**ape1 Aminopeptidase 1, Schizosaccharomyces pombe [Q9USX1]**

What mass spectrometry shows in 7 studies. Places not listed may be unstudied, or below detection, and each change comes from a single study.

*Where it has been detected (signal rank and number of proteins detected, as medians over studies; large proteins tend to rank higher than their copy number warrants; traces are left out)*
- cultured cells — rank 230 of 1800 (4 studies, 180 to 320)

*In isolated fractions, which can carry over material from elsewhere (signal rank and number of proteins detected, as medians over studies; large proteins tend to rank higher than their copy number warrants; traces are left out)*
- cultured cells, culture medium — rank 400 of 2800 (1 study)

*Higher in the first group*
- thiamine (4 h, slp1 repression) vs 0 h — fission yeast p41-nmt1:slp1 cells grown in EMM — 1.5× (n=4)
- thiamine (5 h, slp1 repression) vs 0 h — fission yeast p41-nmt1:slp1 cells grown in EMM — 1.6× (n=4)
- thiamine (6 h, slp1 repression) vs 0 h — fission yeast p41-nmt1:slp1 cells grown in EMM — 1.5× (n=4)
- phosphate-free medium for 4 h vs before starvation — Schizosaccharomyces pombe whole-cell lysates — 1.3×
- phosphate-free medium for 8 h vs before starvation — Schizosaccharomyces pombe whole-cell lysates — 1.4×
- phosphate-free medium for 12 h vs before starvation — Schizosaccharomyces pombe whole-cell lysates — 1.5×
- phosphate-free medium for 24 h vs before starvation — Schizosaccharomyces pombe whole-cell lysates — 1.7×
- phosphate starvation for 12 h vs phosphate-replete medium — culture medium of Schizosaccharomyces pombe cells grown in defined synthetic medium for 12 h — 4.1× (n=3)

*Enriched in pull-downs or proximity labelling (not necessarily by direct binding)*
- Epe1-GFP pull-down vs untagged control — anti-GFP pull-downs from Schizosaccharomyces pombe cells — 2.7× (n=3)